Gallus gallus Uncharacterized protein (GPM6B) [A0A1D5NYY1]

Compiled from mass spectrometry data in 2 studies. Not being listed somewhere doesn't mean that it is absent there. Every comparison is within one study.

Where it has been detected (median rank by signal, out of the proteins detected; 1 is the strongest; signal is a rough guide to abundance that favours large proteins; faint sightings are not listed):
DT40 cells	no. 2200 of 6100 (1 study)

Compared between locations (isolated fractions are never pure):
migrasomes (collagen) vs cell body — Gallus gallus embryo cells — 4.6-fold higher (n=3)
migrasomes (trypsin) vs cell body — Gallus gallus embryo cells — 4.1-fold higher (n=2)